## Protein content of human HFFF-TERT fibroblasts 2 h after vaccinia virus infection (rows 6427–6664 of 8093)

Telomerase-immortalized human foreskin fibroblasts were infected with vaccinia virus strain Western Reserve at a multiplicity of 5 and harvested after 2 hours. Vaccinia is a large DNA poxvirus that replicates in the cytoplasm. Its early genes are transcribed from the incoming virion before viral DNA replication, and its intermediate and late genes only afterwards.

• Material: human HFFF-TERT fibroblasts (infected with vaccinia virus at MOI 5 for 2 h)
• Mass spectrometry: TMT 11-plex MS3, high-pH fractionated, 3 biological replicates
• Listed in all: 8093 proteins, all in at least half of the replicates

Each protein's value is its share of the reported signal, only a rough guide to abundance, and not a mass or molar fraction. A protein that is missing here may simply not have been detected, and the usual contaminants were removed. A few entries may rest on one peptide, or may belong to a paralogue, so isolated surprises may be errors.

| Gene | Protein | Organism | Abundance (ppm) |
| --- | --- | --- | --- |
| GRIK2 | Glutamate receptor ionotropic, kainate 2 | Homo sapiens | 14 |
| GDF6 | Growth/differentiation factor 6 | Homo sapiens | 14 |
| RAB29 | Ras-related protein Rab-7L1 | Homo sapiens | 14 |
| FAM193B | Protein FAM193B | Homo sapiens | 14 |
| NCOA6 | Nuclear receptor coactivator 6 | Homo sapiens | 14 |
| RRN3 | RNA polymerase I-specific transcription initiation factor RRN3 | Homo sapiens | 14 |
| IKBKE | Inhibitor of nuclear factor kappa-B kinase subunit epsilon | Homo sapiens | 14 |
| TSC22D3 | TSC22 domain family protein 3 | Homo sapiens | 14 |
| GPR176 | G-protein coupled receptor 176 | Homo sapiens | 14 |
| DPY30 | Protein dpy-30 homolog | Homo sapiens | 14 |
| STK17A | Serine/threonine-protein kinase 17A | Homo sapiens | 14 |
| ELOVL1 | Very long chain fatty acid elongase 1 | Homo sapiens | 14 |
| FAM110B | Protein FAM110B | Homo sapiens | 14 |
| ARL6IP6 | ADP-ribosylation factor-like protein 6-interacting protein 6 | Homo sapiens | 14 |
| DUSP10 | Dual specificity protein phosphatase 10 | Homo sapiens | 14 |
| CEP78 | Centrosomal protein of 78 kDa | Homo sapiens | 14 |
| MPP2 | MAGUK p55 subfamily member 2 | Homo sapiens | 14 |
| MITD1 | MIT domain-containing protein 1 | Homo sapiens | 14 |
| IER3IP1 | Immediate early response 3-interacting protein 1 | Homo sapiens | 14 |
| PDE6D | Retinal rod rhodopsin-sensitive cGMP 3',5'-cyclic phosphodiesterase subunit delta | Homo sapiens | 14 |
| UBE2Q2 | Ubiquitin-conjugating enzyme E2 Q2 | Homo sapiens | 14 |
| UQCC6 | Ubiquinol-cytochrome c reductase complex assembly factor 6 | Homo sapiens | 14 |
| TRIM37 | E3 ubiquitin-protein ligase TRIM37 | Homo sapiens | 14 |
| H3-3A | Histone H3.3 | Homo sapiens | 14 |
| KSR1 | Kinase suppressor of Ras 1 | Homo sapiens | 14 |
| RHOBTB3 | Rho-related BTB domain-containing protein 3 | Homo sapiens | 14 |
| REPIN1 | DNA-binding protein REPIN1 | Homo sapiens | 14 |
| ZBTB10 | Zinc finger and BTB domain-containing protein 10 | Homo sapiens | 14 |
| CCNDBP1 | Cyclin-D1-binding protein 1 | Homo sapiens | 14 |
| CYTH3 | Cytohesin-3 | Homo sapiens | 14 |
| SEC11C | Signal peptidase complex catalytic subunit SEC11C | Homo sapiens | 14 |
| S100A2 | Protein S100-A2 | Homo sapiens | 14 |
| RC3H1 | Roquin-1 | Homo sapiens | 14 |
| PRELID1 | PRELI domain-containing protein 1, mitochondrial | Homo sapiens | 14 |
| PTX3 | Pentraxin-related protein PTX3 | Homo sapiens | 14 |
| CDC25C | M-phase inducer phosphatase 3 | Homo sapiens | 14 |
| PIP4P1 | Type 1 phosphatidylinositol 4,5-bisphosphate 4-phosphatase | Homo sapiens | 14 |
| AFF1 | AF4/FMR2 family member 1 | Homo sapiens | 14 |
| ASB6 | Ankyrin repeat and SOCS box protein 6 | Homo sapiens | 14 |
| ADSS1 | Adenylosuccinate synthetase isozyme 1 | Homo sapiens | 14 |
| PRDM10 | PR domain zinc finger protein 10 | Homo sapiens | 14 |
| APBB1 | Amyloid beta precursor protein binding family B member 1 | Homo sapiens | 14 |
| NGRN | Neugrin | Homo sapiens | 14 |
| GPBP1 | Vasculin | Homo sapiens | 14 |
| CHD7 | Chromodomain-helicase-DNA-binding protein 7 | Homo sapiens | 14 |
| RYK | Tyrosine-protein kinase RYK | Homo sapiens | 14 |
| JTB | Protein JTB | Homo sapiens | 14 |
| ELP5 | Elongator complex protein 5 | Homo sapiens | 14 |
| BAP1 | Ubiquitin carboxyl-terminal hydrolase BAP1 | Homo sapiens | 14 |
| EEF1A1 | Elongation factor 1-alpha 1 | Homo sapiens | 14 |
| CCBE1 | Collagen and calcium-binding EGF domain-containing protein 1 | Homo sapiens | 14 |
| ADCY3 | Adenylate cyclase type 3 | Homo sapiens | 14 |
| SEMA3D | Semaphorin-3D | Homo sapiens | 14 |
| HAUS7 | HAUS augmin-like complex subunit 7 | Homo sapiens | 14 |
| BET1L | BET1-like protein | Homo sapiens | 14 |
| KLHL7 | Kelch-like protein 7 | Homo sapiens | 14 |
| NDUFC1 | NADH dehydrogenase [ubiquinone] 1 subunit C1, mitochondrial | Homo sapiens | 14 |
| SOX6 | Transcription factor SOX-6 | Homo sapiens | 14 |
| PPCDC | Phosphopantothenoylcysteine decarboxylase | Homo sapiens | 14 |
| CYTH2 | Cytohesin-2 | Homo sapiens | 14 |
| TCEAL7 | Transcription elongation factor A protein-like 7 | Homo sapiens | 14 |
| ATP8B2 | Phospholipid-transporting ATPase ID | Homo sapiens | 14 |
| RBM23 | Probable RNA-binding protein 23 | Homo sapiens | 14 |
| ANKRD39 | Ankyrin repeat domain-containing protein 39 | Homo sapiens | 14 |
| EMP3 | Epithelial membrane protein 3 | Homo sapiens | 14 |
| TMEM68 | DGAT1/2-independent enzyme synthesizing storage lipids | Homo sapiens | 14 |
| GEM | GTP-binding protein GEM | Homo sapiens | 14 |
| ATP9B | Probable phospholipid-transporting ATPase IIB | Homo sapiens | 14 |
| GRAMD1B | Protein Aster-B | Homo sapiens | 14 |
| TOMM6 | Mitochondrial import receptor subunit TOM6 homolog | Homo sapiens | 14 |
| KRAS | GTPase KRas | Homo sapiens | 14 |
| RWDD1 | RWD domain-containing protein 1 | Homo sapiens | 14 |
| PWWP2A | PWWP domain-containing protein 2A | Homo sapiens | 14 |
| ZNF597 | Zinc finger protein 597 | Homo sapiens | 14 |
| UPRT | Uracil phosphoribosyltransferase homolog | Homo sapiens | 14 |
| MED21 | Mediator of RNA polymerase II transcription subunit 21 | Homo sapiens | 14 |
| CASP9 | Caspase-9 | Homo sapiens | 13 |
| GEMIN2 | Gem-associated protein 2 | Homo sapiens | 13 |
| SIK2 | Serine/threonine-protein kinase SIK2 | Homo sapiens | 13 |
| PHLDA3 | Pleckstrin homology-like domain family A member 3 | Homo sapiens | 13 |
| LRRC1 | Leucine-rich repeat-containing protein 1 | Homo sapiens | 13 |
| GM2A | Ganglioside GM2 activator | Homo sapiens | 13 |
| FAT3 | Protocadherin Fat 3 | Homo sapiens | 13 |
| ING2 | Inhibitor of growth protein 2 | Homo sapiens | 13 |
| PRKCG | Protein kinase C gamma type | Homo sapiens | 13 |
| LPCAT1 | Lysophosphatidylcholine acyltransferase 1 | Homo sapiens | 13 |
| TMCO1 | Calcium load-activated calcium channel | Homo sapiens | 13 |
| EIF2AK3 | Eukaryotic translation initiation factor 2-alpha kinase 3 | Homo sapiens | 13 |
| MED28 | Mediator of RNA polymerase II transcription subunit 28 | Homo sapiens | 13 |
| ATG4C | Cysteine protease ATG4C | Homo sapiens | 13 |
| PDE6C | Cone cGMP-specific 3',5'-cyclic phosphodiesterase subunit alpha' | Homo sapiens | 13 |
| THEM4 | Acyl-coenzyme A thioesterase THEM4 | Homo sapiens | 13 |
| TMEM135 | Transmembrane protein 135 | Homo sapiens | 13 |
| RTL8C | Retrotransposon Gag-like protein 8C | Homo sapiens | 13 |
| SIAE | Sialate O-acetylesterase | Homo sapiens | 13 |
| CEBPG | CCAAT/enhancer-binding protein gamma | Homo sapiens | 13 |
| NAGPA | N-acetylglucosamine-1-phosphodiester alpha-N-acetylglucosaminidase | Homo sapiens | 13 |
| TMED8 | Protein TMED8 | Homo sapiens | 13 |
| SC5D | Lathosterol oxidase | Homo sapiens | 13 |
| PAAT | ATPase PAAT | Homo sapiens | 13 |
| CD58 | Lymphocyte function-associated antigen 3 | Homo sapiens | 13 |
| PLD2 | Phospholipase D2 | Homo sapiens | 13 |
| SMAD1 | Mothers against decapentaplegic homolog 1 | Homo sapiens | 13 |
| SNX15 | Sorting nexin-15 | Homo sapiens | 13 |
| GLRX5 | Glutaredoxin-related protein 5, mitochondrial | Homo sapiens | 13 |
| PIMREG | Protein PIMREG | Homo sapiens | 13 |
| CENPS | Centromere protein S | Homo sapiens | 13 |
| APBA1 | Amyloid-beta A4 precursor protein-binding family A member 1 | Homo sapiens | 13 |
| GNG2 | Guanine nucleotide-binding protein G(I)/G(S)/G(O) subunit gamma-2 | Homo sapiens | 13 |
| SP4 | Transcription factor Sp4 | Homo sapiens | 13 |
| MT-ATP6 | ATP synthase F(0) complex subunit a | Homo sapiens | 13 |
| SURF2 | Surfeit locus protein 2 | Homo sapiens | 13 |
| SHPRH | E3 ubiquitin-protein ligase SHPRH | Homo sapiens | 13 |
| LYRM4 | LYR motif-containing protein 4 | Homo sapiens | 13 |
| RABAC1 | Prenylated Rab acceptor protein 1 | Homo sapiens | 13 |
| ERICH1 | Glutamate-rich protein 1 | Homo sapiens | 13 |
| ENTPD5 | Nucleoside diphosphate phosphatase ENTPD5 | Homo sapiens | 13 |
| NTHL1 | Endonuclease III-like protein 1 | Homo sapiens | 13 |
| ZSCAN26 | Zinc finger and SCAN domain-containing protein 26 | Homo sapiens | 13 |
| LAPTM4A | Lysosomal-associated transmembrane protein 4A | Homo sapiens | 13 |
| TGIF1 | Homeobox protein TGIF1 | Homo sapiens | 13 |
| MATN2 | Matrilin-2 | Homo sapiens | 13 |
| FHIP1B | FHF complex subunit HOOK-interacting protein 1B | Homo sapiens | 13 |
| RNF115 | E3 ubiquitin-protein ligase RNF115 | Homo sapiens | 13 |
| GAB2 | GRB2-associated-binding protein 2 | Homo sapiens | 13 |
| FBH1 | F-box DNA helicase 1 | Homo sapiens | 13 |
| PIGA | Phosphatidylinositol N-acetylglucosaminyltransferase subunit A | Homo sapiens | 13 |
| CERS6 | Ceramide synthase 6 | Homo sapiens | 13 |
| HOXC11 | Homeobox protein Hox-C11 | Homo sapiens | 13 |
| BRWD1 | Bromodomain and WD repeat-containing protein 1 | Homo sapiens | 13 |
| CLK3 | Dual specificity protein kinase CLK3 | Homo sapiens | 13 |
| LARP1B | La-related protein 1B | Homo sapiens | 13 |
| UBTD2 | Ubiquitin domain-containing protein 2 | Homo sapiens | 13 |
| XIRP2 | Xin actin-binding repeat-containing protein 2 | Homo sapiens | 13 |
| OPG163 | Protein OPG163 | Vaccinia virus | 13 |
| DLG3 | Disks large homolog 3 | Homo sapiens | 13 |
| ADAMTS5 | A disintegrin and metalloproteinase with thrombospondin motifs 5 | Homo sapiens | 13 |
| NRGN | Neurogranin | Homo sapiens | 13 |
| TMEM33 | Transmembrane protein 33 | Homo sapiens | 13 |
| PRRX2 | Paired mesoderm homeobox protein 2 | Homo sapiens | 13 |
| DNPH1 | 5-hydroxymethyl-dUMP N-hydrolase | Homo sapiens | 13 |
| N4BP2 | NEDD4-binding protein 2 | Homo sapiens | 13 |
| MED7 | Mediator of RNA polymerase II transcription subunit 7 | Homo sapiens | 13 |
| ANGEL2 | Protein angel homolog 2 | Homo sapiens | 13 |
| ZRANB3 | DNA annealing helicase and endonuclease ZRANB3 | Homo sapiens | 13 |
| BLOC1S4 | Biogenesis of lysosome-related organelles complex 1 subunit 4 | Homo sapiens | 13 |
| MEA1 | Male-enhanced antigen 1 | Homo sapiens | 13 |
| KCNAB2 | Voltage-gated potassium channel subunit beta-2 | Homo sapiens | 13 |
| CMIP | C-Maf-inducing protein | Homo sapiens | 13 |
| ASXL1 | Polycomb group protein ASXL1 | Homo sapiens | 13 |
| TFB1M | Dimethyladenosine transferase 1, mitochondrial | Homo sapiens | 13 |
| TOM1L1 | TOM1-like protein 1 | Homo sapiens | 13 |
| SUSD5 | Sushi domain-containing protein 5 | Homo sapiens | 13 |
| CARD19 | Caspase recruitment domain-containing protein 19 | Homo sapiens | 13 |
| STARD9 | StAR-related lipid transfer protein 9 | Homo sapiens | 13 |
| CUL9 | Cullin-9 | Homo sapiens | 13 |
| OPLAH | 5-oxoprolinase | Homo sapiens | 13 |
| CDYL2 | Chromodomain Y-like protein 2 | Homo sapiens | 13 |
| NOP10 | H/ACA ribonucleoprotein complex subunit 3 | Homo sapiens | 13 |
| CCNT2 | Cyclin-T2 | Homo sapiens | 13 |
| ADAT2 | tRNA-specific adenosine deaminase 2 | Homo sapiens | 13 |
| OTULINL | Inactive ubiquitin thioesterase OTULINL | Homo sapiens | 13 |
| PLSCR1 | Phospholipid scramblase 1 | Homo sapiens | 13 |
| ANAPC13 | Anaphase-promoting complex subunit 13 | Homo sapiens | 13 |
| ASH1L | Histone-lysine N-methyltransferase ASH1L | Homo sapiens | 13 |
| GPR180 | Integral membrane protein GPR180 | Homo sapiens | 13 |
| TTC38 | Tetratricopeptide repeat protein 38 | Homo sapiens | 13 |
| ACAD8 | Isobutyryl-CoA dehydrogenase, mitochondrial | Homo sapiens | 13 |
| ZFX | Zinc finger X-chromosomal protein | Homo sapiens | 13 |
| MLPH | Melanophilin | Homo sapiens | 13 |
| LCMT2 | tRNA wybutosine-synthesizing protein 4 | Homo sapiens | 13 |
| FSAF1 | 40S small subunit processome assembly factor 1 | Homo sapiens | 13 |
| ADISSP | Adipose-secreted signaling protein | Homo sapiens | 13 |
| MTNAP1 | Mitochondrial nucleoid-associated protein 1 | Homo sapiens | 13 |
| SEPSECS | O-phosphoseryl-tRNA(Sec) selenium transferase | Homo sapiens | 13 |
| EFEMP2 | EGF-containing fibulin-like extracellular matrix protein 2 | Homo sapiens | 13 |
| CFAP97 | Cilia- and flagella-associated protein 97 | Homo sapiens | 13 |
| FBXW5 | F-box/WD repeat-containing protein 5 | Homo sapiens | 13 |
| LRRC20 | Leucine-rich repeat-containing protein 20 | Homo sapiens | 13 |
| ATG14 | Beclin 1-associated autophagy-related key regulator | Homo sapiens | 13 |
| SHQ1 | Protein SHQ1 homolog | Homo sapiens | 13 |
| MTG1 | Mitochondrial ribosome-associated GTPase 1 | Homo sapiens | 13 |
| MMAA | Methylmalonic aciduria type A protein, mitochondrial | Homo sapiens | 13 |
| COX19 | Cytochrome c oxidase assembly protein COX19 | Homo sapiens | 13 |
| CDC42EP5 | Cdc42 effector protein 5 | Homo sapiens | 12 |
| GNPTAB | N-acetylglucosamine-1-phosphotransferase subunits alpha/beta | Homo sapiens | 12 |
| POLR3K | DNA-directed RNA polymerase III subunit RPC10 | Homo sapiens | 12 |
| CREB5 | Cyclic AMP-responsive element-binding protein 5 | Homo sapiens | 12 |
| CMC2 | COX assembly mitochondrial protein 2 homolog | Homo sapiens | 12 |
| TRIM41 | E3 ubiquitin-protein ligase TRIM41 | Homo sapiens | 12 |
| CNNM3 | Metal transporter CNNM3 | Homo sapiens | 12 |
| ADAMTS16 | A disintegrin and metalloproteinase with thrombospondin motifs 16 | Homo sapiens | 12 |
| PBX2 | Pre-B-cell leukemia transcription factor 2 | Homo sapiens | 12 |
| PDZD11 | PDZ domain-containing protein 11 | Homo sapiens | 12 |
| MGRN1 | E3 ubiquitin-protein ligase MGRN1 | Homo sapiens | 12 |
| TUSC3 | Dolichyl-diphosphooligosaccharide--protein glycosyltransferase subunit TUSC3 | Homo sapiens | 12 |
| KIAA0319L | Dyslexia-associated protein KIAA0319-like protein | Homo sapiens | 12 |
| IGDCC4 | Immunoglobulin superfamily DCC subclass member 4 | Homo sapiens | 12 |
| LZTR1 | Leucine-zipper-like transcriptional regulator 1 | Homo sapiens | 12 |
| ELOVL5 | Very long chain fatty acid elongase 5 | Homo sapiens | 12 |
| PTP4A2 | Protein tyrosine phosphatase type IVA 2 | Homo sapiens | 12 |
| RNF146 | E3 ubiquitin-protein ligase RNF146 | Homo sapiens | 12 |
| PPP2R3B | Serine/threonine-protein phosphatase 2A regulatory subunit B'' subunit beta | Homo sapiens | 12 |
| CEP85 | Centrosomal protein of 85 kDa | Homo sapiens | 12 |
| ZBTB40 | Zinc finger and BTB domain-containing protein 40 | Homo sapiens | 12 |
| SLC39A13 | Zinc transporter ZIP13 | Homo sapiens | 12 |
| RPL26L1 | Ribosomal protein uL24-like | Homo sapiens | 12 |
| CCDC32 | Coiled-coil domain-containing protein 32 | Homo sapiens | 12 |
| SPPL2B | Signal peptide peptidase-like 2B | Homo sapiens | 12 |
| ZNF777 | Zinc finger protein 777 | Homo sapiens | 12 |
| THAP12 | 52 kDa repressor of the inhibitor of the protein kinase | Homo sapiens | 12 |
| IFT57 | Intraflagellar transport protein 57 homolog | Homo sapiens | 12 |
| SURF1 | Surfeit locus protein 1 | Homo sapiens | 12 |
| RNF7 | RING-box protein 2 | Homo sapiens | 12 |
| D2HGDH | D-2-hydroxyglutarate dehydrogenase, mitochondrial | Homo sapiens | 12 |
| ITPKC | Inositol-trisphosphate 3-kinase C | Homo sapiens | 12 |
| UCK1 | Uridine-cytidine kinase 1 | Homo sapiens | 12 |
| TMEM97 | Sigma intracellular receptor 2 | Homo sapiens | 12 |
| XYLT1 | Xylosyltransferase 1 | Homo sapiens | 12 |
| TMEM41B | Transmembrane protein 41B | Homo sapiens | 12 |
| GMNN | Geminin | Homo sapiens | 12 |
| ZMIZ2 | Zinc finger MIZ domain-containing protein 2 | Homo sapiens | 12 |
| KIF3C | Kinesin-like protein KIF3C | Homo sapiens | 12 |
| RAD9A | Cell cycle checkpoint control protein RAD9A | Homo sapiens | 12 |
| NUFIP1 | FMR1-interacting protein NUFIP1 | Homo sapiens | 12 |
| ATP8B3 | Phospholipid-transporting ATPase IK | Homo sapiens | 12 |
| TBC1D22B | TBC1 domain family member 22B | Homo sapiens | 12 |
| POLD4 | DNA polymerase delta subunit 4 | Homo sapiens | 12 |
| GLI3 | Transcriptional activator GLI3 | Homo sapiens | 12 |
| CXXC5 | CXXC-type zinc finger protein 5 | Homo sapiens | 12 |
| NACC2 | Nucleus accumbens-associated protein 2 | Homo sapiens | 12 |
| RTKN | Rhotekin | Homo sapiens | 12 |
| ENTPD6 | Ectonucleoside triphosphate diphosphohydrolase 6 | Homo sapiens | 12 |
| AGTPBP1 | Cytosolic carboxypeptidase 1 | Homo sapiens | 12 |
| IQCB1 | IQ calmodulin-binding motif-containing protein 1 | Homo sapiens | 12 |
| PKNOX1 | Homeobox protein PKNOX1 | Homo sapiens | 12 |
| ERRFI1 | ERBB receptor feedback inhibitor 1 | Homo sapiens | 12 |
| CENPW | Centromere protein W | Homo sapiens | 12 |